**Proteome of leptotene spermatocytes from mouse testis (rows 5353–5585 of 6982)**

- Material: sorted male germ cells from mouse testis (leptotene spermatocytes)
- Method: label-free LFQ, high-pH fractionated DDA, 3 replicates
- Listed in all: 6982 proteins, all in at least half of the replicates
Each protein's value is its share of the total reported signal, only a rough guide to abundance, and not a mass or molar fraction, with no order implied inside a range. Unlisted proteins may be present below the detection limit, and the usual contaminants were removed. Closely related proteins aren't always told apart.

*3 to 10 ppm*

| symbol | protein name |
| --- | --- |
| Actr6 | Actin-related protein 6 |
| Acyp2 | Acylphosphatase-2 |
| Agap3 | Arf-GAP with GTPase, ANK repeat and PH domain-containing protein 3 |
| Ahdc1 | Transcription factor Gibbin |
| Akap17b | A-kinase anchor protein 17B |
| Akt1s1 | Proline-rich AKT1 substrate 1 |
| Ankrd40 | Ankyrin repeat domain-containing protein 40 |
| Ap5z1 | AP-5 complex subunit zeta-1 |
| Arid1b | AT-rich interactive domain-containing protein 1B |
| Arl6ip4 | ADP-ribosylation factor-like protein 6-interacting protein 4 |
| Atp1a2 | Sodium/potassium-transporting ATPase subunit alpha-2 |
| Bcat2 | Branched-chain-amino-acid aminotransferase, mitochondrial |
| Bloc1s4 | Biogenesis of lysosome-related organelles complex 1 subunit 4 |
| Borcs6 | BLOC-1-related complex subunit 6 |
| Brme1 | Break repair meiotic recombinase recruitment factor 1 |
| Bspry | B box and SPRY domain-containing protein |
| Btbd1 | BTB/POZ domain-containing protein 1 |
| Cabs1 | Calcium-binding and spermatid-specific protein 1 |
| Cabyr | Calcium-binding tyrosine phosphorylation-regulated protein |
| Casp3 | Caspase-3 |
| Ccdc136 | Coiled-coil domain-containing protein 136 |
| Ccdc167 | Coiled-coil domain-containing protein 167 |
| Ccnb1ip1 | E3 ubiquitin-protein ligase CCNB1IP1 |
| Ccnb2 | G2/mitotic-specific cyclin-B2 |
| Cebpzos | Protein CEBPZOS |
| Chchd5 | Coiled-coil-helix-coiled-coil-helix domain-containing protein 5 |
| Chd1 | Chromodomain-helicase-DNA-binding protein 1 |
| Clcn6 | H(+)/Cl(-) exchange transporter 6 |
| Coa8 | Cytochrome c oxidase assembly factor 8 |
| Commd5 | COMM domain-containing protein 5 |
| Coq4 | Ubiquinone biosynthesis protein COQ4 homolog, mitochondrial |
| Cox11 | Cytochrome c oxidase assembly protein COX11, mitochondrial |
| Crtap | Cartilage-associated protein |
| Cryzl2 | Quinone oxidoreductase-like protein 2 |
| Ctbp2 | C-terminal-binding protein 2 |
| Ctu1 | Cytoplasmic tRNA 2-thiolation protein 1 |
| Daam1 | Disheveled-associated activator of morphogenesis 1 |
| Dap | Death-associated protein 1 |
| Derl1 | Derlin-1 |
| Dgke | Diacylglycerol kinase epsilon |
| Dhcr24 | Delta(24)-sterol reductase |
| Dnd1 | Dead end protein homolog 1 |
| Dnmbp | Dynamin-binding protein |
| Dpf1 | Zinc finger protein neuro-d4 |
| Dpp7 | Dipeptidyl peptidase 2 |
| Eaf2 | ELL-associated factor 2 |
| Elavl3 | ELAV-like protein 3 |
| Endog | Endonuclease G, mitochondrial |
| Enkd1 | Enkurin domain-containing protein 1 |
| Epb41l1 | Band 4.1-like protein 1 |
| Ephb4 | Ephrin type-B receptor 4 |
| Ercc1 | DNA excision repair protein ERCC-1 |
| Ercc5 | DNA excision repair protein ERCC-5 |
| Etv6 | Transcription factor ETV6 |
| Evi5 | Ecotropic viral integration site 5 protein |
| Exo1 | Exonuclease 1 |
| Fam32a | Protein FAM32A |
| Fastkd2 | FAST kinase domain-containing protein 2, mitochondrial |
| Fmn1 | Formin-1 |
| Fundc2 | FUN14 domain-containing protein 2 |
| Fut11 | GDP-fucose protein O-fucosyltransferase 4 |
| Gab2 | GRB2-associated-binding protein 2 |
| Gapdhs | Glyceraldehyde-3-phosphate dehydrogenase, testis-specific |
| Gba1 | Lysosomal acid glucosylceramidase |
| Gk | Glycerol kinase |
| Gla | Alpha-galactosidase A |
| Gna12 | Guanine nucleotide-binding protein subunit alpha-12 |
| Gnaz | Guanine nucleotide-binding protein G(z) subunit alpha |
| Golga7 | Golgin subfamily A member 7 |
| Gtf2ird2 | General transcription factor II-I repeat domain-containing protein 2 |
| H2al1a | Histone H2A-like 1 |
| H6pd | GDH/6PGL endoplasmic bifunctional protein |
| Heatr6 | HEAT repeat-containing protein 6 |
| Hmbox1 | Homeobox-containing protein 1 |
| Hycc2 | Hyccin 2 |
| Igf2 | Insulin-like growth factor 2 |
| Ino80 | Chromatin-remodeling ATPase INO80 |
| Ino80c | INO80 complex subunit C |
| Ints15 | Integrator complex subunit 15 |
| Ip6k1 | Inositol hexakisphosphate kinase 1 |
| Itfg2 | KICSTOR complex protein ITFG2 |
| Jagn1 | Protein jagunal homolog 1 |
| Kctd20 | BTB/POZ domain-containing protein KCTD20 |
| Kiaa0513 | Uncharacterized protein KIAA0513 |
| Kif16b | Kinesin-like protein KIF16B |
| Kif18b | Kinesin-like protein KIF18B |
| Kif21b | Kinesin-like protein KIF21B |
| Kif24 | Kinesin-like protein KIF24 |
| Kifc3 | Kinesin-like protein KIFC3 |
| Kmt2c | Histone-lysine N-methyltransferase 2C |
| Kxd1 | KxDL motif-containing protein 1 |
| Lama2 | Laminin subunit alpha-2 |
| Lamc1 | Laminin subunit gamma-1 |
| Lin54 | Protein lin-54 homolog |
| Lipt2 | Octanoyl-[acyl-carrier-protein]:protein N-octanoyltransferase LIPT2, mitochondrial |
| Lpcat4 | Lysophospholipid acyltransferase LPCAT4 |
| Lrrc34 | Leucine-rich repeat-containing protein 34 |
| Lrrc57 | Leucine-rich repeat-containing protein 57 |
| Lrrcc1 | Leucine-rich repeat and coiled-coil domain-containing protein 1 |
| Luzp1 | Leucine zipper protein 1 |
| Ly6k | Lymphocyte antigen 6K |
| Lyplal1 | Lysophospholipase-like protein 1 |
| Mad2l1bp | MAD2L1-binding protein |
| Malt1 | Mucosa-associated lymphoid tissue lymphoma translocation protein 1 homolog |
| Man2c1 | Alpha-mannosidase 2C1 |
| Map2k5 | Dual specificity mitogen-activated protein kinase kinase 5 |
| Map3k2 | Mitogen-activated protein kinase kinase kinase 2 |
| Mcm10 | Protein MCM10 homolog |
| Mcm9 | DNA helicase MCM9 |
| Mei4 | Meiosis-specific protein MEI4 |
| Minpp1 | Multiple inositol polyphosphate phosphatase 1 |
| Morc2b | ATPase MORC2B |
| Mphosph6 | M-phase phosphoprotein 6 |
| Mrps12 | Small ribosomal subunit protein uS12m |
| Mrps24 | Small ribosomal subunit protein uS3m |
| Msantd2 | Myb/SANT-like DNA-binding domain-containing protein 2 |
| Mtnd5 | NADH-ubiquinone oxidoreductase chain 5 |
| Mtrr | Methionine synthase reductase |
| Myo7a | Unconventional myosin-VIIa |
| Nck2 | Cytoplasmic protein NCK2 |
| Ndufaf3 | NADH dehydrogenase [ubiquinone] 1 alpha subcomplex assembly factor 3 |
| Nhlrc3 | NHL repeat-containing protein 3 |
| Nme6 | Nucleoside diphosphate kinase 6 |
| Nprl2 | GATOR1 complex protein NPRL2 |
| Nrbf2 | Nuclear receptor-binding factor 2 |
| Nsun4 | 5-cytosine rRNA methyltransferase NSUN4 |
| Nt5c | 5'(3')-deoxyribonucleotidase, cytosolic type |
| Ntmt1 | N-terminal Xaa-Pro-Lys N-methyltransferase 1 |
| Nudt12 | NAD-capped RNA hydrolase NUDT12 |
| Nudt17 | m7GpppN-mRNA hydrolase NUDT17 |
| Nxt2 | NTF2-related export protein 2 |
| Ocrl | Inositol polyphosphate 5-phosphatase OCRL |
| Odr4 | Protein odr-4 homolog |
| Ormdl1 | ORM1-like protein 1 |
| Pacc1 | Proton-activated chloride channel |
| Palm3 | Paralemmin-3 |
| Papss2 | Bifunctional 3'-phosphoadenosine 5'-phosphosulfate synthase 2 |
| Pdcd2l | Programmed cell death protein 2-like |
| Peg3 | Paternally-expressed gene 3 protein |
| Pex12 | Peroxisome assembly protein 12 |
| Phf1 | PHD finger protein 1 |
| Phf12 | PHD finger protein 12 |
| Pick1 | PRKCA-binding protein |
| Pla2g15 | Lysosomal phospholipase A and acyltransferase |
| Pofut2 | GDP-fucose protein O-fucosyltransferase 2 |
| Poglut2 | Protein O-glucosyltransferase 2 |
| Polg | DNA polymerase subunit gamma-1 |
| Polrmt | DNA-directed RNA polymerase, mitochondrial |
| Pot1 | Protection of telomeres protein 1 |
| Ppp3cc | Serine/threonine-protein phosphatase 2B catalytic subunit gamma isoform |
| Ppp3r2 | Calcineurin subunit B type 2 |
| Pptc7 | Protein phosphatase PTC7 homolog |
| Prr11 | Proline-rich protein 11 |
| Psma8 | Proteasome subunit alpha type-8 |
| Pstk | L-seryl-tRNA(Sec) kinase |
| Ptchd3 | Patched domain-containing protein 3 |
| Ptk2b | Protein-tyrosine kinase 2-beta |
| Ptpn20 | Tyrosine-protein phosphatase non-receptor type 20 |
| Ptprz1 | Receptor-type tyrosine-protein phosphatase zeta |
| Pus7l | Pseudouridylate synthase PUS7L |
| Pusl1 | tRNA pseudouridine synthase-like 1 |
| Q3TTL0 | Uncharacterized protein C3orf38 homolog |
| Q8R3Y5 | Uncharacterized protein C19orf47 homolog |
| Q922M7 | Ashwin |
| Rab3ip | Rab-3A-interacting protein |
| Rabggtb | Geranylgeranyl transferase type-2 subunit beta |
| Rabif | Guanine nucleotide exchange factor MSS4 |
| Rabl3 | Rab-like protein 3 |
| Ramac | RNA guanine-N7 methyltransferase activating subunit |
| Rasal1 | RasGAP-activating-like protein 1 |
| Rbis | Ribosomal biogenesis factor |
| Rexo1 | RNA exonuclease 1 homolog |
| Rgs12 | Regulator of G-protein signaling 12 |
| Rgs22 | Regulator of G-protein signaling 22 |
| Riok3 | Serine/threonine-protein kinase RIO3 |
| Rnf14 | E3 ubiquitin-protein ligase RNF14 |
| Rnf26 | E3 ubiquitin-protein ligase RNF26 |
| Romo1 | Reactive oxygen species modulator 1 |
| Rp2 | Protein XRP2 |
| Rpusd4 | Pseudouridylate synthase RPUSD4, mitochondrial |
| Rrm2b | Ribonucleoside-diphosphate reductase subunit M2 B |
| Rxrb | Retinoic acid receptor RXR-beta |
| S100a10 | Protein S100-A10 |
| Scnm1 | Sodium channel modifier 1 |
| Sdhd | Succinate dehydrogenase [ubiquinone] cytochrome b small subunit, mitochondrial |
| Sh3bgrl | Adapter Sh3bgrl |
| Sh3gl3 | Endophilin-A3 |
| Siva1 | Apoptosis regulatory protein Siva |
| Slc30a5 | Proton-coupled zinc antiporter SLC30A5 |
| Slf2 | SMC5-SMC6 complex localization factor protein 2 |
| Smim8 | Small integral membrane protein 8 |
| Snx19 | Sorting nexin-19 |
| Snx25 | Sorting nexin-25 |
| Soat1 | Sterol O-acyltransferase 1 |
| Spata22 | Spermatogenesis-associated protein 22 |
| Spop | Speckle-type POZ protein |
| Stk3 | Serine/threonine-protein kinase 3 |
| Sufu | Suppressor of fused homolog |
| Surf2 | Surfeit locus protein 2 |
| Syngr1 | Synaptogyrin-1 |
| Taf1a | TATA box-binding protein-associated factor RNA polymerase I subunit A |
| Taf5l | TAF5-like RNA polymerase II p300/CBP-associated factor-associated factor 65 kDa subunit 5L |
| Tbx1 | T-box transcription factor TBX1 |
| Tmem19 | Transmembrane protein 19 |
| Tmem97 | Sigma intracellular receptor 2 |
| Tomm5 | Mitochondrial import receptor subunit TOM5 homolog |
| Tonsl | Tonsoku-like protein |
| Tpd52l1 | Tumor protein D53 |
| Trappc10 | Trafficking protein particle complex subunit 10 |
| Trappc9 | Trafficking protein particle complex subunit 9 |
| Trim23 | E3 ubiquitin-protein ligase TRIM23 |
| Trim26 | Tripartite motif-containing protein 26 |
| Trim3 | Tripartite motif-containing protein 3 |
| Trip6 | Thyroid receptor-interacting protein 6 |
| Trmo | tRNA (adenine(37)-N6)-methyltransferase |
| Trub1 | Pseudouridylate synthase TRUB1 |
| Tspyl5 | Testis-specific Y-encoded-like protein 5 |
| Tst | Thiosulfate sulfurtransferase |
| Ttll5 | Tubulin polyglutamylase TTLL5 |
| Tubb6 | Tubulin beta-6 chain |
| Ulk4 | Serine/threonine-protein kinase ULK4 |
| Unk | RING finger protein unkempt homolog |
| Vps72 | Vacuolar protein sorting-associated protein 72 homolog |
| Wdr13 | WD repeat-containing protein 13 |
| Zcrb1 | Zinc finger CCHC-type and RNA-binding motif-containing protein 1 |
| Zdbf2 | DBF4-type zinc finger-containing protein 2 homolog |
| Zfp3 | Zinc finger protein 3 |
| Zmym5 | Zinc finger MYM-type protein 5 |
| Znf185 | Zinc finger protein 185 |
| Znf462 | Zinc finger protein 462 |
| Znf516 | Zinc finger protein 516 |
| Znhit2 | Zinc finger HIT domain-containing protein 2 |
| Znrf2 | E3 ubiquitin-protein ligase ZNRF2 |